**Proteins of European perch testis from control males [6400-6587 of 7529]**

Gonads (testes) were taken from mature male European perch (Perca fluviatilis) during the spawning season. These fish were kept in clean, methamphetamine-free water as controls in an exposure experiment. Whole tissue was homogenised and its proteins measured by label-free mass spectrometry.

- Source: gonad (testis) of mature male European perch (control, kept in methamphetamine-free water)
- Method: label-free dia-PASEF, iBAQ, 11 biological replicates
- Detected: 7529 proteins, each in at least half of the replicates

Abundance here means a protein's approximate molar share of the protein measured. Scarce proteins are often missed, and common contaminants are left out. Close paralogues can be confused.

{"Gene or accession": "A0A6A5F0E0", "Name": "Uncharacterized protein", "Abundance (ppm)": 3.8, "Seen in": "10/11"}
{"Gene or accession": "A0A6A5E2W1", "Name": "Fibronectin type-III domain-containing protein", "Abundance (ppm)": 3.8, "Seen in": "11/11"}
{"Gene or accession": "EPR50_G00207490", "Name": "SAM and SH3 domain-containing protein 1", "Abundance (ppm)": 3.8, "Seen in": "11/11"}
{"Gene or accession": "A0A484DCP6", "Name": "ARVCF delta catenin family member", "Abundance (ppm)": 3.8, "Seen in": "10/11"}
{"Gene or accession": "PFLUV_G00245150", "Name": "KATNIP domain-containing protein", "Abundance (ppm)": 3.8, "Seen in": "10/11"}
{"Gene or accession": "A0A484C1H3", "Name": "G-protein coupled receptors family 3 profile domain-containing protein", "Abundance (ppm)": 3.8, "Seen in": "11/11"}
{"Gene or accession": "A0A6A5E4W2", "Name": "UBZ1-type domain-containing protein", "Abundance (ppm)": 3.8, "Seen in": "11/11"}
{"Gene or accession": "PFLUV_G00024560", "Name": "Phospholipase A2 domain-containing protein", "Abundance (ppm)": 3.8, "Seen in": "9/11"}
{"Gene or accession": "PFLUV_G00093630", "Name": "C2H2-type domain-containing protein", "Abundance (ppm)": 3.8, "Seen in": "11/11"}
{"Gene or accession": "A0A6A5E6P3", "Name": "Cadherin domain-containing protein", "Abundance (ppm)": 3.8, "Seen in": "11/11"}
{"Gene or accession": "A0A484BXX3", "Name": "Laminin G domain-containing protein", "Abundance (ppm)": 3.8, "Seen in": "11/11"}
{"Gene or accession": "PFLUV_G00033380", "Name": "Protein kinase domain-containing protein", "Abundance (ppm)": 3.8, "Seen in": "11/11"}
{"Gene or accession": "A0A484DF01", "Name": "Peptidase M12B domain-containing protein", "Abundance (ppm)": 3.8, "Seen in": "11/11"}
{"Gene or accession": "PFLUV_G00228050", "Name": "Tetratricopeptide repeat protein 27", "Abundance (ppm)": 3.8, "Seen in": "10/11"}
{"Gene or accession": "EPR50_G00151880", "Name": "Poly [ADP-ribose] polymerase", "Abundance (ppm)": 3.8, "Seen in": "11/11"}
{"Gene or accession": "A0A6A5EAB1", "Name": "Non-specific protein-tyrosine kinase", "Abundance (ppm)": 3.8, "Seen in": "11/11"}
{"Gene or accession": "A0A6A5ERX9", "Name": "SWI/SNF complex subunit SMARCC1", "Abundance (ppm)": 3.8, "Seen in": "11/11"}
{"Gene or accession": "EPR50_G00118540", "Name": "Sodium channel protein", "Abundance (ppm)": 3.8, "Seen in": "11/11"}
{"Gene or accession": "PFLUV_G00172640", "Name": "Ubinuclein middle domain-containing protein", "Abundance (ppm)": 3.8, "Seen in": "9/11"}
{"Gene or accession": "EPR50_G00095580", "Name": "TAFH domain-containing protein", "Abundance (ppm)": 3.8, "Seen in": "9/11"}
{"Gene or accession": "A0A484C2N0", "Name": "Protein transport protein Sec24C", "Abundance (ppm)": 3.8, "Seen in": "11/11"}
{"Gene or accession": "PFLUV_G00115410", "Name": "Cadherin domain-containing protein", "Abundance (ppm)": 3.8, "Seen in": "11/11"}
{"Gene or accession": "A0A6A5ECL8", "Name": "SH3 domain-containing protein", "Abundance (ppm)": 3.8, "Seen in": "10/11"}
{"Gene or accession": "EPR50_G00014060", "Name": "Rap-GAP domain-containing protein", "Abundance (ppm)": 3.8, "Seen in": "11/11"}
{"Gene or accession": "A0A6A5EQF6", "Name": "Integrase catalytic domain-containing protein", "Abundance (ppm)": 3.8, "Seen in": "8/11"}
{"Gene or accession": "A0A6A5EN56", "Name": "Cell division cycle 5-like protein", "Abundance (ppm)": 3.8, "Seen in": "10/11"}
{"Gene or accession": "A0A484DM24", "Name": "SH2 domain-containing protein", "Abundance (ppm)": 3.8, "Seen in": "10/11"}
{"Gene or accession": "EPR50_G00153730", "Name": "non-specific serine/threonine protein kinase", "Abundance (ppm)": 3.8, "Seen in": "11/11"}
{"Gene or accession": "A0A484CN99", "Name": "ARID domain-containing protein", "Abundance (ppm)": 3.8, "Seen in": "9/11"}
{"Gene or accession": "EPR50_G00181940", "Name": "Protein kinase C", "Abundance (ppm)": 3.8, "Seen in": "11/11"}
{"Gene or accession": "PFLUV_G00144660", "Name": "Bile salt export pump", "Abundance (ppm)": 3.8, "Seen in": "10/11"}
{"Gene or accession": "A0A484CUW4", "Name": "DNA repair protein REV1", "Abundance (ppm)": 3.8, "Seen in": "11/11"}
{"Gene or accession": "A0A484CXQ6", "Name": "E3 ubiquitin protein ligase", "Abundance (ppm)": 3.8, "Seen in": "10/11"}
{"Gene or accession": "EPR50_G00170670", "Name": "Centrosomin N-terminal motif 1 domain-containing protein", "Abundance (ppm)": 3.8, "Seen in": "11/11"}
{"Gene or accession": "A0A484C4P5", "Name": "Tubulin--tyrosine ligase-like protein 5", "Abundance (ppm)": 3.8, "Seen in": "10/11"}
{"Gene or accession": "EPR50_G00034810", "Name": "DNA helicase", "Abundance (ppm)": 3.8, "Seen in": "11/11"}
{"Gene or accession": "A0A6A5EPK3", "Name": "Uncharacterized protein", "Abundance (ppm)": 3.8, "Seen in": "11/11"}
{"Gene or accession": "PFLUV_G00051870", "Name": "Rap-GAP domain-containing protein", "Abundance (ppm)": 3.8, "Seen in": "11/11"}
{"Gene or accession": "A0A484DJN5", "Name": "Rap-GAP domain-containing protein", "Abundance (ppm)": 3.8, "Seen in": "11/11"}
{"Gene or accession": "A0A6A5ES90", "Name": "Phosphatidylinositol-3-phosphate phosphatase", "Abundance (ppm)": 3.8, "Seen in": "9/11"}
{"Gene or accession": "A0A484C472", "Name": "Ubiquitin-protein ligase E3A", "Abundance (ppm)": 3.8, "Seen in": "10/11"}
{"Gene or accession": "EPR50_G00198370", "Name": "Protein fantom-like", "Abundance (ppm)": 3.8, "Seen in": "11/11"}
{"Gene or accession": "PFLUV_G00240750", "Name": "PDZ domain-containing protein", "Abundance (ppm)": 3.8, "Seen in": "10/11"}
{"Gene or accession": "PFLUV_G00170750", "Name": "Kinesin motor domain-containing protein", "Abundance (ppm)": 3.8, "Seen in": "9/11"}
{"Gene or accession": "PFLUV_G00173420", "Name": "Calponin-homology (CH) domain-containing protein", "Abundance (ppm)": 3.7, "Seen in": "10/11"}
{"Gene or accession": "PFLUV_G00243090", "Name": "RING-type E3 ubiquitin transferase BRCA1", "Abundance (ppm)": 3.7, "Seen in": "11/11"}
{"Gene or accession": "A0A6A5E2W4", "Name": "Integrase catalytic domain-containing protein", "Abundance (ppm)": 3.7, "Seen in": "8/11"}
{"Gene or accession": "EPR50_G00159250", "Name": "KN motif and ankyrin repeat domain-containing protein 2", "Abundance (ppm)": 3.7, "Seen in": "10/11"}
{"Gene or accession": "A0A484CVG2", "Name": "PHD-type domain-containing protein", "Abundance (ppm)": 3.7, "Seen in": "11/11"}
{"Gene or accession": "A0A484DM71", "Name": "VWFA domain-containing protein", "Abundance (ppm)": 3.7, "Seen in": "9/11"}
{"Gene or accession": "A0A484DBI7", "Name": "Fibrinogen C-terminal domain-containing protein", "Abundance (ppm)": 3.7, "Seen in": "10/11"}
{"Gene or accession": "A0A484C2C5", "Name": "Neurotrypsin", "Abundance (ppm)": 3.7, "Seen in": "10/11"}
{"Gene or accession": "EPR50_G00183710", "Name": "Kinesin motor domain-containing protein", "Abundance (ppm)": 3.7, "Seen in": "11/11"}
{"Gene or accession": "A0A6A5FKL3", "Name": "Kinesin motor domain-containing protein", "Abundance (ppm)": 3.7, "Seen in": "11/11"}
{"Gene or accession": "A0A484C5E5", "Name": "[histone H3]-trimethyl-L-lysine(27) demethylase", "Abundance (ppm)": 3.7, "Seen in": "10/11"}
{"Gene or accession": "A0A6A5FHR5", "Name": "RUN domain-containing protein", "Abundance (ppm)": 3.7, "Seen in": "11/11"}
{"Gene or accession": "PFLUV_G00091150", "Name": "VWFA domain-containing protein", "Abundance (ppm)": 3.7, "Seen in": "9/11"}
{"Gene or accession": "A0A484D583", "Name": "DUF3715 domain-containing protein", "Abundance (ppm)": 3.7, "Seen in": "11/11"}
{"Gene or accession": "A0A6A5F1L9", "Name": "Anion exchange protein", "Abundance (ppm)": 3.7, "Seen in": "11/11"}
{"Gene or accession": "A0A484CJE9", "Name": "C3H1-type domain-containing protein", "Abundance (ppm)": 3.7, "Seen in": "10/11"}
{"Gene or accession": "EPR50_G00004850", "Name": "Protogenin", "Abundance (ppm)": 3.7, "Seen in": "11/11"}
{"Gene or accession": "PFLUV_G00167360", "Name": "Rho guanine nucleotide exchange factor 11", "Abundance (ppm)": 3.7, "Seen in": "11/11"}
{"Gene or accession": "PFLUV_G00097010", "Name": "Zinc finger homeobox protein 3-like", "Abundance (ppm)": 3.7, "Seen in": "11/11"}
{"Gene or accession": "A0A484CUR5", "Name": "Mediator of RNA polymerase II transcription subunit 14", "Abundance (ppm)": 3.7, "Seen in": "10/11"}
{"Gene or accession": "A0A6A5E6R8", "Name": "PH domain-containing protein", "Abundance (ppm)": 3.7, "Seen in": "11/11"}
{"Gene or accession": "A0A484CDY8", "Name": "Actin-binding LIM protein 2", "Abundance (ppm)": 3.7, "Seen in": "9/11"}
{"Gene or accession": "PFLUV_G00122830", "Name": "Cadherin domain-containing protein", "Abundance (ppm)": 3.7, "Seen in": "8/11"}
{"Gene or accession": "A0A6A5EXI6", "Name": "Ras GTPase-activating protein 2", "Abundance (ppm)": 3.7, "Seen in": "10/11"}
{"Gene or accession": "EPR50_G00085710", "Name": "Protein kinase domain-containing protein", "Abundance (ppm)": 3.7, "Seen in": "10/11"}
{"Gene or accession": "A0A6A5FR04", "Name": "TOG domain-containing protein", "Abundance (ppm)": 3.7, "Seen in": "11/11"}
{"Gene or accession": "EPR50_G00195790", "Name": "Poly [ADP-ribose] polymerase", "Abundance (ppm)": 3.7, "Seen in": "10/11"}
{"Gene or accession": "A0A6A5FIK3", "Name": "Hexokinase-1", "Abundance (ppm)": 3.7, "Seen in": "7/11"}
{"Gene or accession": "A0A484D4X5", "Name": "glutaminase", "Abundance (ppm)": 3.7, "Seen in": "10/11"}
{"Gene or accession": "A0A484DQJ3", "Name": "P/Homo B domain-containing protein", "Abundance (ppm)": 3.7, "Seen in": "10/11"}
{"Gene or accession": "A0A6A5FLZ1", "Name": "Membrane-associated guanylate kinase, WW and PDZ domain-containing protein 3", "Abundance (ppm)": 3.7, "Seen in": "11/11"}
{"Gene or accession": "PFLUV_G00009450", "Name": "Rho GTPase-activating protein 7", "Abundance (ppm)": 3.7, "Seen in": "11/11"}
{"Gene or accession": "EPR50_G00119970", "Name": "Spondin-like TSP1 domain-containing protein", "Abundance (ppm)": 3.7, "Seen in": "8/11"}
{"Gene or accession": "A0A6A5DPZ6", "Name": "DNA-directed RNA polymerase subunit", "Abundance (ppm)": 3.7, "Seen in": "11/11"}
{"Gene or accession": "A0A6A5EDG8", "Name": "DNA-directed RNA polymerase subunit", "Abundance (ppm)": 3.7, "Seen in": "11/11"}
{"Gene or accession": "A0A484DJ46", "Name": "Calponin-homology (CH) domain-containing protein", "Abundance (ppm)": 3.7, "Seen in": "11/11"}
{"Gene or accession": "A0A6A5F9U2", "Name": "Receptor protein-tyrosine kinase", "Abundance (ppm)": 3.7, "Seen in": "11/11"}
{"Gene or accession": "A0A6A5E4U6", "Name": "C3H1-type domain-containing protein", "Abundance (ppm)": 3.7, "Seen in": "11/11"}
{"Gene or accession": "A0A6A5DUG5", "Name": "Membrane-associated guanylate kinase, WW and PDZ domain-containing protein 2", "Abundance (ppm)": 3.7, "Seen in": "11/11"}
{"Gene or accession": "PFLUV_G00174410", "Name": "E3 ubiquitin-protein ligase RBBP6", "Abundance (ppm)": 3.7, "Seen in": "11/11"}
{"Gene or accession": "PFLUV_G00274570", "Name": "SOWAHA-C winged helix-turn-helix domain-containing protein", "Abundance (ppm)": 3.7, "Seen in": "9/11"}
{"Gene or accession": "A0A484DE38", "Name": "Contactin 2", "Abundance (ppm)": 3.7, "Seen in": "11/11"}
{"Gene or accession": "PFLUV_G00103010", "Name": "NACHT domain-containing protein", "Abundance (ppm)": 3.7, "Seen in": "11/11"}
{"Gene or accession": "A0A6A5FDG4", "Name": "adenylate cyclase", "Abundance (ppm)": 3.7, "Seen in": "10/11"}
{"Gene or accession": "A0A6A5F6H2", "Name": "Phospholipase A2 domain-containing protein", "Abundance (ppm)": 3.7, "Seen in": "11/11"}
{"Gene or accession": "PFLUV_G00148400", "Name": "Rho-GAP domain-containing protein", "Abundance (ppm)": 3.7, "Seen in": "11/11"}
{"Gene or accession": "PFLUV_G00139100", "Name": "C2H2-type domain-containing protein", "Abundance (ppm)": 3.7, "Seen in": "11/11"}
{"Gene or accession": "PFLUV_G00084780", "Name": "Protein FAM171A1", "Abundance (ppm)": 3.7, "Seen in": "10/11"}
{"Gene or accession": "EPR50_G00113780", "Name": "Zinc finger E-box-binding homeobox 2", "Abundance (ppm)": 3.7, "Seen in": "11/11"}
{"Gene or accession": "A0A484D3P9", "Name": "UDENN domain-containing protein", "Abundance (ppm)": 3.7, "Seen in": "10/11"}
{"Gene or accession": "A0A6A5F4D5", "Name": "LamG-like jellyroll fold domain-containing protein", "Abundance (ppm)": 3.7, "Seen in": "9/11"}
{"Gene or accession": "A0A6A5FQD3", "Name": "Dual specificity tyrosine-phosphorylation-regulated kinase 1A", "Abundance (ppm)": 3.7, "Seen in": "10/11"}
{"Gene or accession": "A0A6A5FJ48", "Name": "Neurofascin", "Abundance (ppm)": 3.7, "Seen in": "11/11"}
{"Gene or accession": "A0A6A5F7T0", "Name": "Histone-lysine N-methyltransferase", "Abundance (ppm)": 3.7, "Seen in": "11/11"}
{"Gene or accession": "A0A484CL26", "Name": "Peroxisomal ATPase PEX1", "Abundance (ppm)": 3.7, "Seen in": "10/11"}
{"Gene or accession": "A0A6A5F4I0", "Name": "Pleckstrin homology domain-containing family A member 7-like", "Abundance (ppm)": 3.7, "Seen in": "11/11"}
{"Gene or accession": "PFLUV_G00201520", "Name": "Uncharacterized protein", "Abundance (ppm)": 3.7, "Seen in": "10/11"}
{"Gene or accession": "A0A484C9V4", "Name": "FERM domain-containing protein", "Abundance (ppm)": 3.7, "Seen in": "11/11"}
{"Gene or accession": "A0A484D1B9", "Name": "EGF-like domain-containing protein", "Abundance (ppm)": 3.7, "Seen in": "11/11"}
{"Gene or accession": "A0A484D1B7", "Name": "Large subunit GTPase 1 homolog", "Abundance (ppm)": 3.6, "Seen in": "9/11"}
{"Gene or accession": "A0A6A5EI76", "Name": "receptor protein-tyrosine kinase", "Abundance (ppm)": 3.6, "Seen in": "9/11"}
{"Gene or accession": "A0A6A5FL88", "Name": "Phosphorylase b kinase regulatory subunit", "Abundance (ppm)": 3.6, "Seen in": "10/11"}
{"Gene or accession": "PFLUV_G00052660", "Name": "Polycomb group protein ASXL1", "Abundance (ppm)": 3.6, "Seen in": "11/11"}
{"Gene or accession": "PFLUV_G00063100", "Name": "Calcium-transporting ATPase", "Abundance (ppm)": 3.6, "Seen in": "10/11"}
{"Gene or accession": "A0A6A5EIW9", "Name": "SH3 domain-containing protein", "Abundance (ppm)": 3.6, "Seen in": "11/11"}
{"Gene or accession": "PFLUV_G00032680", "Name": "RFX-type winged-helix domain-containing protein", "Abundance (ppm)": 3.6, "Seen in": "10/11"}
{"Gene or accession": "EPR50_G00021690", "Name": "Palmitoyltransferase", "Abundance (ppm)": 3.6, "Seen in": "10/11"}
{"Gene or accession": "A0A484D7P5", "Name": "guanylate cyclase", "Abundance (ppm)": 3.6, "Seen in": "8/11"}
{"Gene or accession": "A0A6A5ED16", "Name": "Tudor domain-containing protein 7B", "Abundance (ppm)": 3.6, "Seen in": "11/11"}
{"Gene or accession": "A0A484CUC0", "Name": "Sema domain-containing protein", "Abundance (ppm)": 3.6, "Seen in": "10/11"}
{"Gene or accession": "A0A6A5EHQ7", "Name": "ZSWIM4-8 C-terminal domain-containing protein", "Abundance (ppm)": 3.6, "Seen in": "9/11"}
{"Gene or accession": "PFLUV_G00272310", "Name": "Peptidase M12B domain-containing protein", "Abundance (ppm)": 3.6, "Seen in": "11/11"}
{"Gene or accession": "EPR50_G00035220", "Name": "RRM domain-containing protein", "Abundance (ppm)": 3.6, "Seen in": "8/11"}
{"Gene or accession": "PFLUV_G00229580", "Name": "Papilin", "Abundance (ppm)": 3.6, "Seen in": "11/11"}
{"Gene or accession": "A0A6A5DPH4", "Name": "Uncharacterized protein", "Abundance (ppm)": 3.6, "Seen in": "11/11"}
{"Gene or accession": "A0A6A5DYI7", "Name": "DH domain-containing protein", "Abundance (ppm)": 3.6, "Seen in": "11/11"}
{"Gene or accession": "PFLUV_G00161650", "Name": "C2H2-type domain-containing protein", "Abundance (ppm)": 3.6, "Seen in": "11/11"}
{"Gene or accession": "A0A6A5E885", "Name": "Tubulin tyrosine ligase-like family, member 2", "Abundance (ppm)": 3.6, "Seen in": "7/11"}
{"Gene or accession": "EPR50_G00124670", "Name": "Uncharacterized protein", "Abundance (ppm)": 3.6, "Seen in": "10/11"}
{"Gene or accession": "EPR50_G00144890", "Name": "Shisa family member 7", "Abundance (ppm)": 3.6, "Seen in": "10/11"}
{"Gene or accession": "EPR50_G00191020", "Name": "Tudor domain-containing protein", "Abundance (ppm)": 3.6, "Seen in": "11/11"}
{"Gene or accession": "A0A484CX01", "Name": "MCF.2 cell line derived transforming sequence a", "Abundance (ppm)": 3.6, "Seen in": "11/11"}
{"Gene or accession": "EPR50_G00034880", "Name": "PDZ domain-containing protein", "Abundance (ppm)": 3.6, "Seen in": "11/11"}
{"Gene or accession": "A0A484BY48", "Name": "Glycerol-3-phosphate dehydrogenase, mitochondrial", "Abundance (ppm)": 3.6, "Seen in": "11/11"}
{"Gene or accession": "EPR50_G00045570", "Name": "Fibronectin type-III domain-containing protein", "Abundance (ppm)": 3.6, "Seen in": "10/11"}
{"Gene or accession": "A0A6A5FKJ4", "Name": "FERM domain-containing protein", "Abundance (ppm)": 3.6, "Seen in": "11/11"}
{"Gene or accession": "PFLUV_G00231800", "Name": "ELK domain-containing protein", "Abundance (ppm)": 3.6, "Seen in": "11/11"}
{"Gene or accession": "A0A6A5FDG5", "Name": "Gelatinase B", "Abundance (ppm)": 3.6, "Seen in": "11/11"}
{"Gene or accession": "PFLUV_G00058120", "Name": "AAA+ ATPase domain-containing protein", "Abundance (ppm)": 3.6, "Seen in": "11/11"}
{"Gene or accession": "A0A484C087", "Name": "FIP-RBD domain-containing protein", "Abundance (ppm)": 3.6, "Seen in": "8/11"}
{"Gene or accession": "EPR50_G00215930", "Name": "USP domain-containing protein", "Abundance (ppm)": 3.6, "Seen in": "11/11"}
{"Gene or accession": "A0A484CTY7", "Name": "FYVE and coiled-coil domain-containing protein 1", "Abundance (ppm)": 3.6, "Seen in": "11/11"}
{"Gene or accession": "A0A484DLT3", "Name": "BTB domain-containing protein", "Abundance (ppm)": 3.6, "Seen in": "10/11"}
{"Gene or accession": "A0A484DAK8", "Name": "Nuclear receptor corepressor 2", "Abundance (ppm)": 3.6, "Seen in": "11/11"}
{"Gene or accession": "A0A6A5F367", "Name": "Fibronectin type-III domain-containing protein", "Abundance (ppm)": 3.6, "Seen in": "8/11"}
{"Gene or accession": "A0A6A5E8T6", "Name": "PNPLA domain-containing protein", "Abundance (ppm)": 3.6, "Seen in": "11/11"}
{"Gene or accession": "EPR50_G00103010", "Name": "C3H1-type domain-containing protein", "Abundance (ppm)": 3.6, "Seen in": "11/11"}
{"Gene or accession": "A0A6A5ESL6", "Name": "Phospholipase", "Abundance (ppm)": 3.6, "Seen in": "9/11"}
{"Gene or accession": "EPR50_G00118700", "Name": "Tetratricopeptide repeat, ankyrin repeat and coiled-coil containing 1b", "Abundance (ppm)": 3.6, "Seen in": "11/11"}
{"Gene or accession": "A0A484DBI8", "Name": "Sulfhydryl oxidase", "Abundance (ppm)": 3.6, "Seen in": "9/11"}
{"Gene or accession": "A0A6A5DWM1", "Name": "Phospholipid-transporting ATPase", "Abundance (ppm)": 3.6, "Seen in": "11/11"}
{"Gene or accession": "EPR50_G00193400", "Name": "Corin, serine peptidase", "Abundance (ppm)": 3.6, "Seen in": "10/11"}
{"Gene or accession": "EPR50_G00071640", "Name": "DUF6729 domain-containing protein", "Abundance (ppm)": 3.6, "Seen in": "10/11"}
{"Gene or accession": "A0A484DBE2", "Name": "SET binding protein 1", "Abundance (ppm)": 3.6, "Seen in": "9/11"}
{"Gene or accession": "A0A484CBZ4", "Name": "Heat shock 70 kDa protein 12A", "Abundance (ppm)": 3.6, "Seen in": "11/11"}
{"Gene or accession": "EPR50_G00084200", "Name": "NACHT LRR and PYD domain-containing protein", "Abundance (ppm)": 3.6, "Seen in": "11/11"}
{"Gene or accession": "EPR50_G00176470", "Name": "ARID domain-containing protein", "Abundance (ppm)": 3.6, "Seen in": "10/11"}
{"Gene or accession": "A0A6A5DUN0", "Name": "Nicotinamide phosphoribosyltransferase", "Abundance (ppm)": 3.6, "Seen in": "8/11"}
{"Gene or accession": "PFLUV_G00077350", "Name": "SSD domain-containing protein", "Abundance (ppm)": 3.6, "Seen in": "9/11"}
{"Gene or accession": "PFLUV_G00145700", "Name": "Uncharacterized protein", "Abundance (ppm)": 3.6, "Seen in": "10/11"}
{"Gene or accession": "A0A6A5EDC4", "Name": "DUF4211 domain-containing protein", "Abundance (ppm)": 3.6, "Seen in": "11/11"}
{"Gene or accession": "EPR50_G00192440", "Name": "ARID domain-containing protein", "Abundance (ppm)": 3.6, "Seen in": "11/11"}
{"Gene or accession": "A0A6A5DVR8", "Name": "ribonuclease III", "Abundance (ppm)": 3.6, "Seen in": "11/11"}
{"Gene or accession": "EPR50_G00238430", "Name": "C2H2-type domain-containing protein", "Abundance (ppm)": 3.6, "Seen in": "10/11"}
{"Gene or accession": "A0A484DDK2", "Name": "Alpha-2-macroglobulin domain-containing protein", "Abundance (ppm)": 3.6, "Seen in": "10/11"}
{"Gene or accession": "PFLUV_G00173480", "Name": "CARD domain-containing protein", "Abundance (ppm)": 3.6, "Seen in": "11/11"}
{"Gene or accession": "PFLUV_G00259330", "Name": "C2H2-type domain-containing protein", "Abundance (ppm)": 3.5, "Seen in": "11/11"}
{"Gene or accession": "EPR50_G00121030", "Name": "PCI domain-containing protein", "Abundance (ppm)": 3.5, "Seen in": "11/11"}
{"Gene or accession": "PFLUV_G00233490", "Name": "Transforming acidic coiled-coil-containing protein C-terminal domain-containing protein", "Abundance (ppm)": 3.5, "Seen in": "10/11"}
{"Gene or accession": "EPR50_G00118370", "Name": "Collagen alpha-1(XXVIII) chain", "Abundance (ppm)": 3.5, "Seen in": "10/11"}
{"Gene or accession": "EPR50_G00125890", "Name": "SH3 domain-containing protein", "Abundance (ppm)": 3.5, "Seen in": "11/11"}
{"Gene or accession": "PFLUV_G00198850", "Name": "PDZ domain-containing protein", "Abundance (ppm)": 3.5, "Seen in": "11/11"}
{"Gene or accession": "PFLUV_G00172340", "Name": "VLIG-type G domain-containing protein", "Abundance (ppm)": 3.5, "Seen in": "11/11"}
{"Gene or accession": "PFLUV_G00025550", "Name": "Protocadherin Fat 3", "Abundance (ppm)": 3.5, "Seen in": "11/11"}
{"Gene or accession": "EPR50_G00155450", "Name": "Uncharacterized protein", "Abundance (ppm)": 3.5, "Seen in": "10/11"}
{"Gene or accession": "PFLUV_G00174980", "Name": "SANT domain-containing protein", "Abundance (ppm)": 3.5, "Seen in": "10/11"}
{"Gene or accession": "A0A6A5F2G5", "Name": "Ras-GAP domain-containing protein", "Abundance (ppm)": 3.5, "Seen in": "10/11"}
{"Gene or accession": "PFLUV_G00214320", "Name": "Beta/gamma crystallin 'Greek key' domain-containing protein", "Abundance (ppm)": 3.5, "Seen in": "11/11"}
{"Gene or accession": "A0A484CVR3", "Name": "Unconventional myosin-X-like", "Abundance (ppm)": 3.5, "Seen in": "11/11"}
{"Gene or accession": "A0A6A5EPV6", "Name": "Receptor-type tyrosine-protein phosphatase alpha", "Abundance (ppm)": 3.5, "Seen in": "9/11"}
{"Gene or accession": "EPR50_G00155250", "Name": "Myosin motor domain-containing protein", "Abundance (ppm)": 3.5, "Seen in": "11/11"}
{"Gene or accession": "PFLUV_G00122020", "Name": "Peptidase M12B domain-containing protein", "Abundance (ppm)": 3.5, "Seen in": "10/11"}
{"Gene or accession": "A0A6A5F3M8", "Name": "EGF-like domain-containing protein", "Abundance (ppm)": 3.5, "Seen in": "9/11"}
{"Gene or accession": "A0A484CTD9", "Name": "Gametogenetin-binding protein 2", "Abundance (ppm)": 3.5, "Seen in": "11/11"}
{"Gene or accession": "A0A6A5E9B7", "Name": "Protein unc-79 homolog", "Abundance (ppm)": 3.5, "Seen in": "11/11"}
{"Gene or accession": "EPR50_G00120940", "Name": "Tensin-1", "Abundance (ppm)": 3.5, "Seen in": "11/11"}
{"Gene or accession": "A0A6A5ESM4", "Name": "PDZ domain-containing protein", "Abundance (ppm)": 3.5, "Seen in": "11/11"}
{"Gene or accession": "A0A6A5FP25", "Name": "Anion exchange protein", "Abundance (ppm)": 3.5, "Seen in": "10/11"}
{"Gene or accession": "A0A6A5ELC5", "Name": "protein-tyrosine-phosphatase", "Abundance (ppm)": 3.5, "Seen in": "11/11"}
{"Gene or accession": "A0A484CVP7", "Name": "MAP2/Tau projection domain-containing protein", "Abundance (ppm)": 3.5, "Seen in": "11/11"}
{"Gene or accession": "A0A484DH35", "Name": "Rho GTPase-activating protein 32-like", "Abundance (ppm)": 3.5, "Seen in": "11/11"}
{"Gene or accession": "A0A484CXX2", "Name": "NEDD4-binding protein 3", "Abundance (ppm)": 3.5, "Seen in": "10/11"}
{"Gene or accession": "PFLUV_G00208380", "Name": "Midasin", "Abundance (ppm)": 3.5, "Seen in": "11/11"}
{"Gene or accession": "A0A6A5F1E0", "Name": "FACT complex subunit", "Abundance (ppm)": 3.5, "Seen in": "11/11"}